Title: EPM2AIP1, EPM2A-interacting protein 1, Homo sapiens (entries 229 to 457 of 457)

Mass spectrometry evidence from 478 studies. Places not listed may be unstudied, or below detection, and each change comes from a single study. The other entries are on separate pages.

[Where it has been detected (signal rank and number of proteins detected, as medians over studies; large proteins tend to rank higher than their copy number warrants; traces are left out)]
* liver endothelial cells — no. 4200 of 8400 (1 study)
* pericytes (Homo sapiens with Human immunodeficiency virus 1 with Severe acute respiratory syndrome coronavirus 2) — no. 3700 of 6500 (1 study)
* pancreas — no. 3600 of 6200 (3 studies, 1200 to 3800)
* MEL202 R625G-DEG cells — no. 4100 of 7900 (1 study)
* aortic endothelial cells — no. 4300 of 8600 (1 study)
* thoracic aorta — no. 3800 of 6800 (1 study)
* pericytes (Homo sapiens with Severe acute respiratory syndrome coronavirus 2) — no. 3800 of 6500 (1 study)
* T-ALL cells — no. 4000 of 7500 (1 study)
* RC-K8 cells — no. 4200 of 7800 (1 study)
* SK-MEL-147 cells — no. 4200 of 8000 (1 study)
* HEK293 cells — no. 4000 of 7200 (9 studies, middle half 3700 to 4900)
* QBI-293 cells — no. 3900 of 7000 (1 study)
* mammary xenograft tumor (Homo sapiens with Mus musculus) — no. 4300 of 8100 (1 study)
* SK-BR-3 cells — no. 3600 of 5600 (1 study)
* HFF-1 cells — no. 4100 of 7200 (2 studies, 3400 to 4700)
* A549 cells — no. 4100 of 7400 (13 studies, middle half 3600 to 5100)
* cardiac endothelial cells — no. 4400 of 8400 (1 study)
* U-87 MG cells — no. 4300 of 7900 (2 studies, 3100 to 5400)
* MIA PaCa-2 cells — no. 4100 of 7400 (2 studies, 3600 to 4700)
* glioma stem cells — no. 4000 of 7000 (3 studies, 2400 to 4300)
* NB4 cells — no. 3700 of 6000 (1 study)
* UM-UC-3 cells — no. 3500 of 5200 (1 study)
* induced pluripotent stem cells — no. 4300 of 8000 (5 studies, 1400 to 6400)
* A375 cells — no. 4300 of 8000 (3 studies, 3900 to 5900)
* cultured adipocytes — no. 3800 of 6000 (1 study)
* LS180 cells — no. 5100 of 11000 (1 study)
* testis — no. 3700 of 5700 (1 study)
* H441 cells — no. 4300 of 7700 (2 studies, 3800 to 4800)
* BLM cells — no. 4300 of 7700 (1 study)
* OVCAR-8 cells — no. 4000 of 6600 (1 study)
* endothelial colony forming cells — no. 4500 of 8300 (1 study)
* differentiated neural progenitor cells — no. 3800 of 5900 (1 study)
* lung endothelial cells — no. 4500 of 8500 (1 study)
* NCI-H292 cells — no. 3800 of 6000 (1 study)
* IGROV1 cells — no. 3500 of 5200 (1 study)
* SUM159PT cells — no. 3800 of 5800 (2 studies, 3600 to 4000)
* bone marrow mesenchymal stem cells — no. 3700 of 5500 (2 studies, 2700 to 4700)
* blastocyst — no. 3800 of 5800 (1 study)
* HepG2 cells — no. 4400 of 8000 (10 studies, middle half 3700 to 5200)
* HMC3 cells — no. 4500 of 8100 (2 studies, 4300 to 4600)
* A549-hACE2 cells — no. 4100 of 6700 (1 study)
* SET-2 cells — no. 3800 of 5900 (1 study)
* A549-hACE2 cells (Homo sapiens with Severe acute respiratory syndrome coronavirus 2) — no. 4100 of 6700 (1 study)
* cultured cancer cells — no. 4600 of 8300 (1 study)
* HPAC cells — no. 3900 of 6100 (1 study)
* SD-1 cells — no. 3800 of 5700 (1 study)
* Flp-In 293 cells — no. 4400 of 7700 (1 study)
* kidney endothelial cells — no. 4700 of 8500 (1 study)
* synovial fibroblasts — no. 3900 of 6000 (1 study)
* patient-derived tumoroids — no. 4100 of 6600 (1 study)
* valve interstitial cells — no. 4400 of 7600 (1 study)
* MelJuSo cells — no. 4200 of 6700 (1 study)
* liver — no. 4000 of 6100 (3 studies, 3600 to 5300)
* OVCAR-3 cells — no. 4800 of 8700 (2 studies, 4100 to 5500)
* T24 cells — no. 4500 of 7700 (2 studies, 3800 to 5300)
* memory T cells — no. 3800 of 5500 (1 study)
* brain endothelial cells — no. 4800 of 8500 (1 study)
* PANC-1 cells — no. 4600 of 7800 (1 study)
* KG-1 cells — no. 4100 of 6000 (1 study)
* PSN1 cells — no. 5000 of 8900 (1 study)
* fibroblasts (Homo sapiens with human cytomegalovirus) — no. 4300 of 6600 (1 study)
* mesangial cells — no. 4400 of 6800 (1 study)
* SK-MEL-2 cells — no. 4300 of 6600 (1 study)
* HAP1 cells — no. 4600 of 7600 (5 studies, 4000 to 5800)
* skin organoid epidermis — no. 4500 of 7100 (1 study)
* osteoblasts — no. 4500 of 7100 (1 study)
* Jurkat cells — no. 4600 of 7500 (5 studies, 3100 to 5600)
* leukemic stem/progenitor cells — no. 4800 of 7800 (1 study)
* VL-17A cells — no. 4300 of 6100 (1 study)
* NCI-H2030 cells — no. 4300 of 6200 (1 study)
* U251 cells — no. 4500 of 6600 (2 studies, 3700 to 5200)
* LS1034 cells — no. 4900 of 7900 (1 study)
* EBC-1 cells — no. 4600 of 7100 (1 study)
* HEK293 Flp-In cells — no. 5100 of 8400 (1 study)
* head and neck squamous cell carcinoma tumor — no. 5300 of 9200 (1 study)
* lymphoma cell lines — no. 5300 of 9100 (1 study)
* DAOY cells — no. 4600 of 7000 (1 study)
* MV4-11 cells — no. 5000 of 8100 (2 studies, 4600 to 5300)
* exocrine pancreas — no. 4600 of 6700 (1 study)
* SNU-423 cells — no. 4500 of 6600 (1 study)
* H1299 cells — no. 4900 of 7500 (2 studies, 4600 to 5100)
* SW1990 cells — no. 4700 of 7000 (1 study)
* jejunal enteroids — no. 4600 of 6700 (1 study)
* A549 cells (Homo sapiens with Influenza A virus) — no. 5400 of 8800 (2 studies, 5000 to 5700)
* HaCaT cells — no. 5200 of 8400 (1 study)
* NALM-6 cells — no. 5200 of 8100 (1 study)
* iPSC-derived macrophages — no. 5500 of 9100 (1 study)
* giant cell tumor of bone cells — no. 4800 of 7000 (1 study)
* MDA-MB-468 cells — no. 5200 of 8200 (2 studies, 3500 to 7000)
* Calu-3 cells (Homo sapiens with Severe acute respiratory syndrome coronavirus 2) — no. 5000 of 7400 (2 studies, 4900 to 5100)
* colorectal tumor — no. 5800 of 10000 (1 study)
* LPS141 cells — no. 5300 of 8200 (1 study)
* T-REx-293 cells — no. 5500 of 8900 (1 study)
* Huh7 cells — no. 6000 of 10000 (2 studies, 5300 to 6700)
* Calu-3 cells — no. 5100 of 7400 (1 study)
* NCI-H929 cells — no. 5500 of 8500 (1 study)
* SEM cells — no. 5500 of 8100 (1 study)
* KBM-7 cells — no. 5300 of 7500 (1 study)
* JJN-3 cells — no. 5600 of 8400 (1 study)
* HCT116 cells — no. 5700 of 8500 (4 studies, 4200 to 6000)

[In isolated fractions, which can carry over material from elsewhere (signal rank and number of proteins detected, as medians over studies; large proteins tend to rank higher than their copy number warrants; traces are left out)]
* cerebral cortex, sarkosyl-insoluble fraction — no. 320 of 1800 (1 study)
* fetal cortex cerebroids, insoluble extracellular matrix fraction — no. 530 of 2500 (1 study)
* angular gyrus, sarkosyl-insoluble fraction — no. 1200 of 7500 (1 study)
* cerebral cortex, microvessels — no. 1600 of 6100 (1 study)

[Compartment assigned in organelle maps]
* cytosol (UniProt gives endoplasmic reticulum) — U2OS cells, SGBS adipocytes, SGBS preadipocytes, iNeurons, iPSC-CMs
* nucleosol (UniProt gives endoplasmic reticulum) — HCC827 cells, NCI-H322 cells

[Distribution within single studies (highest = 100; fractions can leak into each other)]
* pleura cancer cell lines 100, thyroid cancer cells 81, prostate cancer cell lines 70, soft tissue cancer cell lines 66, down to autonomic ganglia cancer cell lines 28
* SK-BR-3 cells 100, LCC2 cells 95, HCC1937 cells 74, MCF7 cells 69, down to HCC1569 cells 37
* T47D cells 100, MCF7 cells 71, HCC1419 cells 59, MDA-MB-157 cells 53, down to CAL-51 cells 21
* cortical neurons 100, neural progenitor cells 5
* liver sinusoidal endothelial cells 100, hepatic stellate cells 80, hepatocytes 39, Kupffer cells 9
* foreskin fibroblasts 100, embryoid bodies 52, induced pluripotent stem cells 27
* foreskin fibroblasts 100, embryoid bodies 99, embryonic stem cells 58
* COG-LL-402h cells 100, MOLT-14 cells 93, COG-LL-319h cells 88, COG-LL-317 cells 85, down to ALL-PO cells 28
* COR-L24 cells 100, KYSE-270 cells 86, TT cells 77, SU.86.86 cells 7
* iPSC-derived endothelial cells 100, HUVEC 71, induced pluripotent stem cells 22
* SNU-182 cells 100, HLE cells 92, HLF cells 74, HepG2 cells 67, down to Huh7 cells 14
* NCI-H1975 cells 100, MCF7 cells 69, K562 cells 57, SK-MEL-2 cells 55, down to A431 cells 19
* LNCaP cells 100, GAMG cells 52, K562 cells 28, MCF7 cells 25, down to RKO cells 7
* SNU-182 cells 100, HLE cells 92, HLF cells 74, HepG2 cells 68, down to Huh7 cells 14
* MOLM-16 cells 100, K562 cells 48, NOMO-1 cells 43
* fractions of MDA-MB-231 cells: large extracellular vesicles 100, motile vesicles 44, blebbisomes 40, small extracellular vesicles 22

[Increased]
* human 22Rv1 prostate cancer cells vs human RWPE-1 benign prostate epithelial cells | 22Rv1 prostate cancer cells vs benign RWPE-1 cells, both in MEM | 4.1-fold (n=3)
* human cerebral organoids derived from stem cells | day 25 vs day 0 of differentiation | 1.6-fold (n=4)
* human cerebral organoids derived from stem cells | day 43 vs day 0 of differentiation | 1.9-fold (n=4)
* human cerebral organoids derived from stem cells | day 70 vs day 0 of differentiation | 2.4-fold (n=4)
* human cerebral organoids derived from stem cells | day 120 vs day 0 of differentiation | 2.5-fold (n=4)
* cortical neurons differentiated from human induced pluripotent stem cells vs neural progenitor cells differentiated from human induced pluripotent stem cells | neurons vs neural progenitor cells | 15-fold (n=6)
* 10-week cortical organoids differentiated from human induced pluripotent stem cells vs human induced pluripotent stem cells (UCLiOO017-A-1 line) | cortical organoids (IDMA medium) vs undifferentiated iPSCs | 54-fold (n=3)
* 10-week cortical organoids differentiated from human induced pluripotent stem cells vs human induced pluripotent stem cells (UCLiOO017-A-1 line) | cortical organoids (BrainPhys medium) vs undifferentiated iPSCs | 53-fold (n=3)
* human Daoy medulloblastoma cells | LIN28B siRNA vs non-targeting control siRNA | 1.6-fold (n=3)
* human neural stem cells differentiated in culture for 14 days vs human neural stem cells in culture | 14 days of differentiation (PBS) vs undifferentiated | 1.9-fold (n=3)
* human neocortex-derived neuroepithelial stem cell cultures | 30 days of differentiation vs undifferentiated stem cells | 3.5-fold (n=3)
* human neocortex-derived neuroepithelial stem cell cultures | 60 days of differentiation vs undifferentiated stem cells | 5.2-fold (n=3)
* human neocortex-derived neuroepithelial stem cell cultures | 90 days of differentiation vs undifferentiated stem cells | 4.2-fold (n=3)
* human neocortex-derived neuroepithelial stem cell cultures | 120 days of differentiation vs undifferentiated stem cells | 6.4-fold (n=2)
* embryoid bodies differentiated from human hi12 iPSCs vs human hi12 induced pluripotent stem cells | embryoid bodies vs iPSCs | 1.9-fold (n=3)
* embryoid bodies differentiated from human H9 embryonic stem cells vs human H9 embryonic stem cells | embryoid body differentiation vs undifferentiated stem cells | 1.6-fold (n=3)
* embryoid bodies differentiated from human HS980 embryonic stem cells vs human HS980 embryonic stem cells | embryoid body differentiation vs undifferentiated stem cells | 1.4-fold (n=3)
* patient-derived GNS166 glioma stem cells cultured as adherent neural stem cell cultures | 5 µM FRB44 vs untreated | 1.7-fold (n=4)
* patient-derived GNS166 glioma stem cells cultured as adherent neural stem cell cultures | 5 µM FRB56 vs untreated | 1.8-fold (n=4)
* human HCT-116 colon cancer cells | CB039 (24 h) vs DMSO | 1.9-fold (n=4)
* human HCT116 cells | indisulam (24 h) vs DMSO | 1.6-fold (n=6)
* FBXO31-knockout human HEK293T cells carrying Shield-1-inducible DD-FLAG-FBXO31 | FBXO31 D334N vs wild-type FBXO31, both induced with Shield-1 for 12 h | 1.3-fold (n=3)
* human HT29 colorectal cancer cells | PHD2 and GSTP1 double knockout vs control | 1.6-fold (n=3)
* serum-free conditioned medium of human HTB94 chondrosarcoma cells | ADAM15 siRNA knockdown vs non-targeting control siRNA | 2.1-fold (n=3)
* human hiPSC-derived Ngn2-induced neurons vs human hiPSCs | Ngn2-induced neurons (18 days) vs hiPSCs | 4.9-fold (n=2)
* human iPSC-derived NGN2-induced glutamatergic neurons | differentiation time point 10 vs time point 1 | 5-fold (n=2)
* H9 human embryonic stem cells differentiating into induced neurons by NGN2 induction | day 1 vs day 0 of neuronal differentiation | 1.8-fold (n=2)
* H9 human embryonic stem cells differentiating into induced neurons by NGN2 induction | day 2 vs day 0 of neuronal differentiation | 2.8-fold (n=2)
* H9 human embryonic stem cells differentiating into induced neurons by NGN2 induction | day 4 vs day 0 of neuronal differentiation | 5.8-fold (n=2)
* H9 human embryonic stem cells differentiating into induced neurons by NGN2 induction | day 6 vs day 0 of neuronal differentiation | 7.1-fold (n=2); this study has 3 more such comparisons
* human iPSC-derived cells carrying doxycycline-inducible NGN2, cultured feeder-free | day 7 of neuronal induction vs undifferentiated iPSCs | 14-fold (n=3)
* human iPSC-derived cells carrying doxycycline-inducible NGN2, cultured feeder-free | day 14 of neuronal induction vs undifferentiated iPSCs | 16-fold (n=3)
* human iPSC-derived cardiomyocytes | day 60 vs day 5 of maturation, wild type | 4.1-fold (n=3)
* human iPSC-derived cardiomyocytes | day 60 vs day 5 of maturation, cTnC D65A mutant | 2.2-fold (n=3)
* human iPSC-derived endothelial cells vs human induced pluripotent stem cells | iPSC-derived endothelial cells (day 21) vs undifferentiated iPSCs | 4.4-fold (n=3)
* human induced pluripotent stem cells differentiated into keratinocytes in culture | day 17 of differentiation vs day 0 | 4.1-fold (n=5)
* human KOLF2.1J iPSCs differentiated into neurons in culture | day 3 of neuronal differentiation vs undifferentiated iPSCs | 4.1-fold (n=5)
* human KOLF2.1J iPSCs differentiated into neurons in culture | day 7 of neuronal differentiation vs undifferentiated iPSCs | 4.9-fold (n=5)
* human KOLF2.1J iPSCs differentiated into neurons in culture | day 10 of neuronal differentiation vs undifferentiated iPSCs | 5.7-fold (n=5)
* human KOLF2.1J iPSCs differentiated into neurons in culture | day 14 of neuronal differentiation vs undifferentiated iPSCs | 6-fold (n=5); this study has 2 more such comparisons
* human Ff-I01 iPSCs differentiated into hepatocyte-like cells in 2D culture | day 4 of differentiation vs day 0 iPSCs | 1.5-fold (n=2)
* human Ff-I01 iPSCs differentiated into hepatocyte-like cells in 2D culture | day 9 of differentiation vs day 0 iPSCs | 1.4-fold (n=3)
* human K562 chronic myeloid leukemia cells and their imatinib-resistant derivative ImR | imatinib vs untreated in K562 | 1.4-fold (n=4)
* immortalized human KM155C25 skeletal muscle satellite cells | differentiation day 2 (48 h) vs proliferating myoblasts (day -1) | 1.3-fold (n=3)
* immortalized human KM155C25 skeletal muscle satellite cells | differentiation day 3 (72 h) vs proliferating myoblasts (day -1) | 1.5-fold (n=3)
* immortalized human KM155C25 skeletal muscle satellite cells | differentiation day 4 (96 h) vs proliferating myoblasts (day -1) | 1.4-fold (n=3)
* human LNCaP prostate cancer cells vs human RWPE-1 benign prostate epithelial cells | LNCaP prostate cancer cells vs benign RWPE-1 cells, both in MEM | 3.5-fold (n=3)
* human LUHMES cells differentiated towards neurons in culture | day 15 of differentiation vs day 0, wild type | 6.4-fold (n=3)
* human MCF7 breast cancer cells | long-term estrogen-deprived (LTED) vs parental, both serum-starved and unstimulated | 1.8-fold (n=3)
* human MCF7 breast cancer cells | long-term estrogen-deprived (LTED) cells in their own estrogen-free medium vs parental cells in normal medium | 2.1-fold (n=3)
* human MCF7 breast cancer cells | long-term estrogen deprivation vs parental regular medium | 2-fold (n=3)
* human MDA-MB-231 breast cancer cells | NEDD4 siRNA knockdown vs control siRNA | 1.6-fold (n=3)
* human MIA PaCa-2 pancreatic cancer cells | hydroxychloroquine vs water control | quantified only in HCQ (n=3)
* human MO3.13 oligodendroglial cell line | PMA (96 h) vs untreated | 2.4-fold (n=3)
* human iPSC-derived patterned motor neurons | differentiation time point 10 vs time point 1 | 6.1-fold (n=2)
* primary human myotubes differentiated in culture from skeletal muscle myoblasts in serum-free medium | day 10 vs day 1 of differentiation, without IGF1 | 1.5-fold (n=4)
* human PC3 prostate cancer cells vs human RWPE-1 benign prostate epithelial cells | PC3 prostate cancer cells vs benign RWPE-1 cells, both in MEM | 2.1-fold (n=3)
* human POE Ewing sarcoma cells with doxycycline-inducible EWSR1-FLI1 shRNA | doxycycline-induced EWSR1-FLI1 knockdown vs untreated | 2-fold (n=3)
* human ReNcell neural stem cells differentiated into neurons | day 3 vs day 0 of neuronal induction, 2D culture | 1.8-fold (n=2)
* human ReNcell neural stem cells differentiated into neurons | day 8 vs day 0 of neuronal induction, 2D culture | 2.4-fold (n=2)
* human ReNcell neural stem cells differentiated into neurons | day 18 vs day 0 of neuronal induction, 2D culture | 1.8-fold (n=2)
* human ReNcell neural stem cells differentiated into neurons | day 3 vs day 0 of neuronal induction, 3D culture | 1.5-fold (n=2); this study has 2 more such comparisons
* human SH-SY5Y neuroblastoma cells | differentiated vs undifferentiated, wild type | 1.9-fold (n=3)
* formalin-fixed paraffin-embedded soft tissue sarcoma tumours from patients | leiomyosarcoma vs undifferentiated pleomorphic sarcoma | 1.7-fold (n=10)
* human naive pluripotent stem cells differentiated in 2D culture toward trophectoderm | 2% DMSO vs N2B27 medium without DMSO | 1.8-fold

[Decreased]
* brain tissue from human donors | c9+FTLD-TDP vs healthy control | 3.3-fold (n=10)
* cultured human cells | covalent PIN1 inhibitor CL41 vs DMSO | 1.3-fold (n=2)
* frontal cortex tissue homogenates from human donors | cerebral amyloid angiopathy vs non-demented controls (Braak 0-3) | 2.4-fold (n=5)
* human HAP1 cells | NUP58 hypomorphic mutant clones vs empty vector control, both early passage | 1.6-fold (n=3)
* human HCT116 colorectal cancer cells | BRG1 knockout after 8 months vs early time point | 1.7-fold (n=2)
* CD34-positive hematopoietic stem cells from mobilized peripheral blood of healthy donors, expanded in vitro | 14 days on 2D polystyrene vs day 0 | 1.8-fold (n=4)
* CD34-positive hematopoietic stem cells from mobilized peripheral blood of healthy donors, expanded in vitro | 14 days on 3D PDMS scaffolds vs day 0 | 1.6-fold (n=4)
* human HFF-1 foreskin fibroblasts | HCMV infection (72 h) vs mock, in ZAP knockout cells | 1.5-fold (n=4)
* human HMC3 microglial cells | narciclasine (24 h) vs DMSO | 1.5-fold (n=3)
* human HMC3 microglial cells | Torin2 (24 h) vs DMSO | 1.5-fold (n=3)
* human HT-1080 cells | PSTK knockout vs wild type, both treated with BSO | 2.4-fold (n=5)
* proliferative early-passage human IMR90 lung fibroblasts | DMAG-17 (3 days) vs untreated | 1.8-fold (n=3)
* human induced pluripotent stem cells 201B7 vs human dermal fibroblasts HDF1388 in culture | iPSC 201B7 vs parental dermal fibroblasts | 1.8-fold (n=3)
* human OE33 oesophageal adenocarcinoma cells | radioresistant OE33R vs parental radiosensitive OE33P | 1.8-fold (n=4)
* human PANC-1 pancreatic cancer cells | PRLX-93936 (500 nM, 10 h) vs DMSO | 1.8-fold (n=3)
* human PC-3 prostate cancer cells | long-term zinc treatment vs untreated | 1.7-fold (n=3)
* human PC3 cells | compound T (48 h) vs DMSO | 2.1-fold (n=3)
* in vitro differentiated human SGBS adipocytes | 10 µM TBBPA vs DMSO (8 days) | 1.8-fold (n=4)
* in vitro differentiated human SGBS adipocytes | 10 µM TCBPA vs DMSO (8 days) | 1.5-fold (n=4)
* human SH-SY5Y neuroblastoma cells | retinoic acid in 10% FBS for 6 days vs undifferentiated | 1.5-fold (n=3)
* human SH-SY5Y neuroblastoma cells | retinoic acid then retinoic acid plus TPA in 10% FBS for 6 days vs undifferentiated | 1.8-fold (n=3)
* human SW1222 colorectal cancer cells | acidic pH 6.4 vs pH 7.4, both in hypoxia | 2.6-fold (n=3)
* human U-2 OS osteosarcoma cells | CPSF6 knockdown vs non-silencing control, both at 32 °C | quantified only in control 32 °C (n=4)
* chromatin fraction of human U2OS cells | H2O2 (60 min) vs untreated | 2.3-fold (n=4)

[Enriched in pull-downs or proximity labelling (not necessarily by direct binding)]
* RIME pull-downs from human 42D enzalutamide-resistant prostate cancer cells | ARNTL pull-down vs IgG, enzalutamide-resistant 42D cells | 2.6-fold (n=4)
* streptavidin pull-downs of BioID-labelled proteins from human Flp-In T-REx 293 cells | RPAP3 BioID vs EGFP BioID, with FBS | quantified only in RPAP3 FBS (n=3)
* streptavidin pull-downs from human HEK293T (Flp-In T-REx 293) cells with tetracycline-induced expression of the biotin ligase BirA*, grown with biotin | PSMA4-BirA* pull-down vs BirA* alone | 2.6-fold (n=4)
* RIME pull-downs from human LNCaP prostate cancer cells | ARNTL pull-down vs IgG, cells treated with enzalutamide for 48 h | 2.4-fold (n=4)
* anti-HSP27 immunoprecipitations from human LNCaP prostate cancer cells | HSP27 immunoprecipitation vs beads-only control | 2.2-fold (n=3)
* RIME chromatin pull-downs from human VCaP cells | SUMO2/3 pull-down vs IgG control pull-down, vehicle-treated | 17-fold (n=3)

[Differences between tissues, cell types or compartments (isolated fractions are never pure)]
* Homo sapiens | fibroblasts vs iPSCs | 3.5-fold higher (n=3)
* Homo sapiens | foreskin fibroblasts vs H9 embryonic stem cells | 1.6-fold higher (n=3)
* Homo sapiens | foreskin fibroblasts vs HS980 embryonic stem cells | 1.7-fold higher (n=3)
* Homo sapiens | HepG2 cells vs PH5CH hepatocytes | 2.1-fold higher (n=3)
* Homo sapiens | HLE cells vs PH5CH hepatocytes | 2.8-fold higher (n=3)
* Homo sapiens | HUVECs vs iPSCs | 3.1-fold higher (n=3)
* Homo sapiens | liver sinusoidal endothelial cells vs hepatocytes | 2.6-fold higher (n=3)
* extracellular vesicles from human MDA-MB-231 breast cancer cells | MoVes vs small EVs | 1.8-fold higher (n=3)
* Homo sapiens | hSYN1::dTomato+ neurons vs SOX2::EGFP+ progenitors at day 40 | 1.5-fold higher (n=3)
* Homo sapiens | hSYN1::dTomato+ neurons vs SOX2::EGFP+ progenitors at day 60 | 1.3-fold higher (n=3)
* Homo sapiens | hSYN1::dTomato+ neurons vs SOX2::EGFP+ progenitors at day 90 | 1.4-fold higher (n=3)
* Homo sapiens | islets vs exocrine tissue, non-pregnant | 3.4-fold higher (n=6)